tth-1, Thymosin beta, Caenorhabditis elegans

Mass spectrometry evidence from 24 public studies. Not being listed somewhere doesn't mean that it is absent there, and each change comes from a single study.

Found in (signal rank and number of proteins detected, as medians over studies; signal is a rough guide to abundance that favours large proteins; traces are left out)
• whole organism	no. 670 of 3800 (7 studies, 210 to 2500)
• embryo	no. 550 of 1900 (1 study)
• whole body	no. 920 of 5100 (6 studies, 500 to 1700)
• whole animal	no. 920 of 4300 (3 studies, 770 to 1600)
• dauer larva	no. 790 of 3100 (1 study)
• L4 larva	no. 1200 of 6000 (1 study)
• adult worm	no. 1200 of 2100 (1 study)
• larva	no. 2000 of 3300 (1 study)
• young adult	no. 2700 of 5200 (2 studies, 2100 to 3300)

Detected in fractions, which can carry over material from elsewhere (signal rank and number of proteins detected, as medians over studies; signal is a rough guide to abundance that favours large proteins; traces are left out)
• whole-animal lysate, soluble fraction	no. 500 of 4000 (1 study)

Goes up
• single whole adult Caenorhabditis elegans worms; adult day 10 vs adult day 1: 3.2-fold (n=10)
• single whole adult Caenorhabditis elegans worms; adult day 10 vs adult day 5: 2.5-fold (n=10)
• single whole aged Caenorhabditis elegans worms; mobility class C vs mobility class A: 1.7-fold (n=10)
• whole adult C. elegans worms; day 5 vs day 1 of adulthood, wild type: 2.7-fold (n=4)
• whole adult C. elegans worms; day 15 vs day 1 of adulthood, wild type: 1.8-fold (n=4)
• whole adult C. elegans worms; daf-2(e1370) vs wild type, both at day 15 of adulthood: 2.4-fold (n=4)
• whole adult Caenorhabditis elegans worms fed E. coli HT115; ncl-1 RNAi vs control RNAi at adult day 2: 1.6-fold (n=5)
• whole adult Caenorhabditis elegans worms fed E. coli HT115; adult day 12 vs adult day 2, both control RNAi: 3.5-fold (n=5)
• whole adult Caenorhabditis elegans npr-8 mutant worms; Pseudomonas aeruginosa PA14 infection vs E. coli OP50 in npr-8 mutant worms: 2-fold (n=5)
• 1-day-old adult Caenorhabditis elegans wild-type worms; cisplatin (300 ug/ml, 6 h) vs untreated: 1.4-fold (n=4)

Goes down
• whole daf-2(e1370) mutant Caenorhabditis elegans larvae; L3 larvae (exiting dauer) vs dauer larvae: 4.4-fold (n=3)
• whole day 5 adult Caenorhabditis elegans worms; rpn-6 RNAi vs empty vector RNAi: 1.9-fold (n=3)

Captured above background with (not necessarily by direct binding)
• streptavidin pull-downs from L4-stage Caenorhabditis elegans worms grown on OP50 with biotin at 25 C; MSTR-1::TurboID pull-down vs wild-type N2 (no TurboID): quantified only in MSTR-1 TurboID (n=3)
• streptavidin pull-downs of biotinylated proteins from whole Caenorhabditis elegans animals; DAF-16::TurboID pull-down vs control line pull-down, wild-type background: quantified only in DAF-16 wild type (n=3)
• streptavidin pull-downs of biotinylated proteins from whole Caenorhabditis elegans animals; DAF-16::TurboID pull-down in daf-2(e1370) vs control line pull-down: quantified only in DAF-16 daf-2 (n=3)
• TurboID proximity-labelling pull-downs from adult Caenorhabditis elegans; TurboID::NPP-14 pull-down vs TurboID::PIE-1 3'UTR control: 5.2-fold (n=3)